== Amuc_1812 (Alpha amylase catalytic region) in Akkermansia muciniphila ==

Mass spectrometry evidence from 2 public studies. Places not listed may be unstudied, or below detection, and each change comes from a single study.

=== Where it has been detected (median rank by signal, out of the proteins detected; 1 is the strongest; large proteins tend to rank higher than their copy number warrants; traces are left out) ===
• cultured cells: rank 980 of 1500 (1 study)

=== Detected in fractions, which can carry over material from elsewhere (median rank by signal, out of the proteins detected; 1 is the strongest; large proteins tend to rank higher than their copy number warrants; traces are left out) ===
• cultured cells, EV-free supernatant: rank 280 of 1000 (1 study)

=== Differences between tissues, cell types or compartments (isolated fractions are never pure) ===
• extracellular vesicles vs EV-free supernatant — secreted fractions of Akkermansia muciniphila culture medium — quantified only in EV-free supernatant (n=3)